# Danio rerio eef2k, Eukaryotic elongation factor 2 kinase

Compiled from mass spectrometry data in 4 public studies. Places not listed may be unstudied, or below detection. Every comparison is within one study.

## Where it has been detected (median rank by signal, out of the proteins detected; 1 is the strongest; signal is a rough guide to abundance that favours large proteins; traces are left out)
• liver; rank 2600 of 5200 (1 study)
• ventricle; rank 3100 of 5000 (1 study)
• atrium; rank 3400 of 5300 (1 study)
• larval trunk; rank 3600 of 5700 (1 study)

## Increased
• day 28 (late stationary phase) vs day 4 (early exponential phase) — zebrafish PAC2 embryonic cell line cultured cells — 3.1x (n=3)
• day 18 (early stationary phase) vs day 7 (mid-exponential phase) — zebrafish PAC2 embryonic cell line cultured cells — 2.2x (n=3)